**Macaca mulatta GLRX – Glutaredoxin-1**

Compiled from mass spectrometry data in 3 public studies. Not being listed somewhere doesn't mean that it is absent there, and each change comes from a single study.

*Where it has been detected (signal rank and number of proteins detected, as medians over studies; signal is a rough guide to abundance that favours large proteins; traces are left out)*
adrenal gland: #240 of 7100 (1 study)
spleen: #290 of 6400 (1 study)
skin of back: #300 of 5300 (1 study)
kidney: #340 of 5900 (1 study)
facial skin: #330 of 3400 (1 study)
skeletal muscle: #260 of 2000 (1 study)
femoral vein: #340 of 3300 (1 study)
carotid artery: #510 of 4500 (1 study)
heart: #450 of 3300 (1 study)
lung: #630 of 6200 (1 study)
thymus: #690 of 6800 (1 study)
hippocampus: #660 of 5800 (1 study)
cecum: #710 of 6500 (1 study)
stomach: #780 of 6600 (1 study)
pituitary gland: #820 of 7200 (1 study)
superior temporal gyrus: #760 of 6000 (1 study)
duodenum: #750 of 5900 (1 study)
supramarginal gyrus: #790 of 6200 (1 study)
femoral artery: #600 of 3500 (1 study)
uterus: #730 of 4800 (1 study)
fallopian tube: #870 of 6400 (1 study)
hypothalamus: #860 of 6100 (1 study)
aortic arch: #770 of 4800 (1 study)
thyroid gland: #790 of 5000 (1 study)
frontal pole: #870 of 6000 (1 study)
primary visual cortex: #400 of 1200 (1 study)
liver: #960 of 4900 (1 study)
ovary: #1200 of 4400 (1 study)
entorhinal cortex: #750 of 1300 (1 study)
pancreas: #1800 of 5300 (1 study)

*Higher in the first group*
gestation day 110 vs day 85, in albumin-depleted amniotic fluid from pregnant rhesus macaques: 1.5× (n=7)
gestation day 135 vs day 85, in albumin-depleted amniotic fluid from pregnant rhesus macaques: 2× (n=7)